Title: Tb927.8.6230 (hypothetical protein, conserved) in Trypanosoma brucei

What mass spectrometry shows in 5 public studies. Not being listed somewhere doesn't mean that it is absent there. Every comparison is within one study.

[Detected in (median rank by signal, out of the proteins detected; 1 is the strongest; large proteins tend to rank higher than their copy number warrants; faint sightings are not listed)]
• bloodstream form | rank 1300 of 3900 (1 study)
• cultured cells | rank 1400 of 3700 (3 studies, 1100 to 2300)

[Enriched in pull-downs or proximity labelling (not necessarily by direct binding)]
• anti-GFP pull-downs from cryomilled Trypanosoma brucei cells; TbVPS23 pull-down vs untagged control pull-down: 4.1x (n=2)